Title: Escherichia coli csgD – CsgBAC operon transcriptional regulatory protein

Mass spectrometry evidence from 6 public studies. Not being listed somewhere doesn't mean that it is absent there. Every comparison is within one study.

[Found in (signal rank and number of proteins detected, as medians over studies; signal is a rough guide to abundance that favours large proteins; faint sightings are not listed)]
• biofilm; rank 540 of 2100 (2 studies, 530 to 560)

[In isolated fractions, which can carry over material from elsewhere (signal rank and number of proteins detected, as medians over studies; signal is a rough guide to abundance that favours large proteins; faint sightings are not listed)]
• cultured cells, protein aggregates; rank 620 of 2400 (1 study)

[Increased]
• Escherichia coli K-12 cells | editing-deficient IleRS vs wild-type IleRS, both with clpB deletion and norvaline added | 2.7× (n=4)
• uropathogenic Escherichia coli CFT073 cells grown in MOPS glucose minimal medium | fur deletion vs wild type, anaerobic growth | 3.8× (n=3)
• Escherichia coli K-12 MG1655 cells grown in MOPS glucose minimal medium | fur deletion vs wild type, anaerobic growth | 4.7× (n=3)
• Escherichia coli K-12 MG1655 cells grown in Gutnick minimal medium and nitrogen-starved for 24 h | hfq deletion vs wild type | 1.3× (n=3)
• Escherichia coli ATCC 25922 cells grown in LB to early stationary phase | corramycin (0.125x MIC) vs DMSO | 1.7× (n=4)

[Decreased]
• biofilms of Escherichia coli strain Ec223 | TMN vs water control | 2.8× (n=4)
• biofilms of Escherichia coli strain Ec723 | TMN vs water control | 3.4× (n=4)
• biofilms of Escherichia coli variant TMN_2 derived from strain Ec723 | TMN vs water control | 2.4× (n=4)
• Escherichia coli K-12 cells | valine added vs no addition, editing-deficient IleRS | 3× (n=4)